Arabidopsis thaliana FKBP53 (Peptidyl-prolyl cis-trans isomerase FKBP53)

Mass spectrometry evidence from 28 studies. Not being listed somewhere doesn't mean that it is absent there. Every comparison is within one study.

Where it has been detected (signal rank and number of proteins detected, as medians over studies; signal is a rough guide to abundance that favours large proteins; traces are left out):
mature pollen  rank 430 of 3700 (1 study)
cell suspension culture  rank 970 of 4800 (1 study)
cultured cells  rank 840 of 3500 (3 studies, 580 to 1600)
embryo  rank 630 of 1900 (1 study)
seed  rank 2400 of 7800 (1 study)
whole plant  rank 2500 of 6500 (3 studies, 1800 to 3400)
seedling  rank 2300 of 4800 (6 studies, 1300 to 3200)
root  rank 3000 of 4800 (3 studies, 2500 to 3200)

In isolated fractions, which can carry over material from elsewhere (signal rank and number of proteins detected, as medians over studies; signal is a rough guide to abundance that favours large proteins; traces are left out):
inflorescence, nuclei-enriched extract  rank 480 of 3200 (1 study)
leaf nuclei, nuclear extract  rank 380 of 1600 (1 study)
root, plasma membrane  rank 830 of 4800 (1 study)

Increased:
seeds of Arabidopsis thaliana accession Cvi-0 vs seeds of Arabidopsis thaliana accession Col-0; Cvi-0 vs Col-0, imbibed seeds, polysomal fraction: 5.3-fold (n=3)
whole seedlings of Arabidopsis thaliana Col-0 grown 3 days in the dark; 72 h white light vs 0 h (etiolated): 2.5-fold (n=3)
whole seedlings of Arabidopsis thaliana Col-0 grown 3 days in the dark; 96 h white light vs 0 h (etiolated): 2.5-fold (n=3)

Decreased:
Arabidopsis thaliana Col-0 plants; carbon starvation vs control with carbon: 3.3-fold (n=4)
Arabidopsis thaliana Col-0 plants; nitrogen starvation vs control with nitrogen: 3.4-fold (n=4)
Arabidopsis thaliana plants; carbon starvation vs control with carbon, in atg5 knockout: 4.2-fold (n=4)
Arabidopsis thaliana plants; nitrogen starvation vs control with nitrogen, in atg5 knockout: 3.7-fold (n=4); this study has 4 more such comparisons

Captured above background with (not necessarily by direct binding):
anti-GFP immunoprecipitates from nuclei of inflorescence meristems of Arabidopsis thaliana 35S:AP1-GR ap1 cal plants; FUL-GFP pull-down vs control anti-GFP IP without FUL-GFP: quantified only in IM FUL-GFP IP (n=2)
anti-GFP immunoprecipitates from nuclei of stage 12-16 pistils of Arabidopsis thaliana; FUL-GFP pull-down vs control anti-GFP IP without FUL-GFP: quantified only in Pistil FUL-GFP IP (n=3)
streptavidin pull-downs from 10-day-old Arabidopsis thaliana seedlings; ACINUS-TurboID vs TurboID-YFP control: 3.1-fold (n=3)
streptavidin pull-downs from 10-day-old Arabidopsis thaliana seedlings; PININ-TurboID vs TurboID-YFP control: 4.4-fold (n=3)
streptavidin pull-downs from biotin-treated Arabidopsis thaliana seedlings expressing TurboID fusions; RSB-TurboID pull-down vs YFP-TurboID control: 2.8-fold (n=3)

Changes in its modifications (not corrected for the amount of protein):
K223 ubiquitination (K-ε-GG) (Q93ZG9): 10-day-old Arabidopsis thaliana seedlings; dexamethasone (10 µM, 6 h, VND7 induction) vs mock, in VND7-VP16-GR line: quantified only in VND7 DEX (n=4)